== pex13, Peroxisomal membrane protein pex13 in Schizosaccharomyces pombe [O14136] ==

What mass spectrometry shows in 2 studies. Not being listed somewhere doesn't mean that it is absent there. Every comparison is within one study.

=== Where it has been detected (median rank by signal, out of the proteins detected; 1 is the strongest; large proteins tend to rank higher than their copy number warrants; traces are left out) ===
- cultured cells; no. 2500 of 3600 (1 study)

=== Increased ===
- phosphate-free medium for 12 h vs before starvation, in Schizosaccharomyces pombe whole-cell lysates: 1.4-fold
- phosphate-free medium for 24 h vs before starvation, in Schizosaccharomyces pombe whole-cell lysates: 1.5-fold